dap-1 Mammalian cell Death Associated Protein related, Caenorhabditis elegans [Q22850]

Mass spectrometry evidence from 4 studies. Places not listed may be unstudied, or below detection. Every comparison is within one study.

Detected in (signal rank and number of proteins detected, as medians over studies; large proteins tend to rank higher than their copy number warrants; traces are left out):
whole worm [#660 of 1400 (1 study)]
whole organism [#2000 of 4400 (2 studies, 1600 to 2400)]
whole animal [#2200 of 4300 (1 study)]